== HADH – Hydroxyacyl-coenzyme A dehydrogenase, mitochondrial, Sus scrofa ==

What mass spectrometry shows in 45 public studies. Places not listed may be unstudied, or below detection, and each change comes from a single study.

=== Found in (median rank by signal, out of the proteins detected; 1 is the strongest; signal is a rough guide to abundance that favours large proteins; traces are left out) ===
- kidney: no. 20 of 3300 (1 study)
- right atrium: no. 25 of 5200 (1 study)
- left ventricle: no. 27 of 5000 (1 study)
- right ventricle: no. 29 of 5000 (1 study)
- left atrium: no. 30 of 5200 (1 study)
- heart left ventricle: no. 56 of 2400 (2 studies, 53 to 59)
- heart: no. 58 of 1700 (3 studies, 57 to 130)
- pancreas: no. 140 of 6500 (2 studies, 54 to 230)
- liver: no. 110 of 3700 (2 studies, 110 to 120)
- jejunum: no. 130 of 3500 (1 study)
- glomerulus: no. 100 of 1400 (1 study)
- heart: no. 100 of 1400 (1 study)
- anterior pituitary cells: no. 220 of 6400 (1 study)
- duodenum: no. 190 of 3500 (1 study)
- ileum: no. 200 of 3300 (1 study)
- granulosa cells: no. 210 of 3700 (2 studies, 190 to 230)
- skeletal muscle: no. 150 of 1800 (4 studies, 130 to 190)
- liver: no. 140 of 1500 (1 study)
- longissimus dorsi muscle: no. 270 of 5100 (1 study)
- pancreatic ductal organoids: no. 360 of 8300 (1 study)
- monocyte-derived macrophages: no. 52 of 170 (1 study)
- lung: no. 270 of 4600 (1 study)
- stomach pylorus: no. 240 of 3000 (1 study)
- distal colon: no. 250 of 3200 (1 study)
- vocal fold: no. 180 of 1600 (1 study)
- skeletal muscle (thigh): no. 190 of 1700 (1 study)
- monocyte-derived macrophages (Sus scrofa with African swine fever virus): no. 80 of 270 (1 study)
- bladder urothelium: no. 110 of 490 (1 study)
- endometrium: no. 360 of 5100 (1 study)
- peripheral blood mononuclear cells: no. 280 of 2800 (1 study)
- monocyte-derived macrophages (Sus scrofa with Suid alphaherpesvirus 1): no. 75 of 200 (1 study)
- lung: no. 350 of 4200 (2 studies, 240 to 460)
- sperm: no. 230 of 1700 (1 study)
- biceps femoris muscle: no. 170 of 910 (1 study)
- jejunum: no. 200 of 1300 (1 study)
- lung lower lobe: no. 320 of 3200 (1 study)
- triceps brachii muscle: no. 170 of 950 (1 study)
- skeletal muscle (upper arm): no. 230 of 1600 (1 study)
- lung upper lobe: no. 340 of 2900 (1 study)
- cecum: no. 390 of 3500 (1 study)
- airway leukocytes: no. 340 of 2400 (1 study)
- breast: no. 340 of 2200 (1 study)
- stomach fundus: no. 380 of 2400 (1 study)
- proximal colon: no. 480 of 3500 (1 study)
- sperm: no. 330 of 1500 (2 studies, 240 to 420)
- adenohypophysis: no. 480 of 2600 (1 study)
- jejunum (Sus scrofa domesticus with Porcine epidemic diarrhea virus): no. 360 of 1300 (1 study)
- cerebral cortex: no. 690 of 4600 (1 study)
- muscle satellite cells: no. 530 of 2700 (1 study)
- IPEC-J2 cells (Sus scrofa with Salmonella enterica): no. 480 of 2100 (1 study)
- IPEC-J2 cells: no. 500 of 2000 (1 study)
- fermented sausage (Sus scrofa with Lactococcus lactis): no. 500 of 1900 (1 study)
- small intestine submucosa: no. 420 of 1300 (1 study)
- caudate nucleus: no. 1100 of 5100 (1 study)
- skeletal muscle: no. 540 of 780 (1 study)
- artery: no. 960 of 2100 (1 study)
- WSL cells: no. 1600 of 3300 (2 studies, 1500 to 1700)

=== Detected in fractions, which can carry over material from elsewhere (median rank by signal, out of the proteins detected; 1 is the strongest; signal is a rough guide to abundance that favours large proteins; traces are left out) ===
- kidney, cytosol: no. 62 of 1600 (1 study)
- liver, microsomes: no. 66 of 1800 (1 study)
- liver, cytosol: no. 130 of 1300 (1 study)
- liver, microsomes: no. 270 of 1600 (1 study)
- artery, decellularized extracellular matrix: no. 670 of 2400 (1 study)

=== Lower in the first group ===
- jejunum of 7-day-old piglets | PEDV infection vs uninfected control | 1.9x (n=7)
- liver microsomes of Göttingen minipigs | postnatal day 3 vs adult | 1.9x (n=4)
- liver microsomes of Göttingen minipigs | gestational day 108 vs adult | 3.6x (n=4)
- skeletal muscle of domestic pigs | DMD exon 52 deletion vs wild type, younger than 1 week | 1.9x (n=4)
- skeletal muscle (tibialis cranialis) of 3.5-month-old pigs | Duchenne muscular dystrophy model (DMD exon 52 deletion) vs wild type | 2.2x (n=3)

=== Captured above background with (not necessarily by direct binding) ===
- GFP-trap pull-downs from wild boar lung WSL cells stably expressing GFP or CP204L-GFP | CP204L-GFP pull-down vs GFP alone, both infected with ASFV | 3.5x (n=4)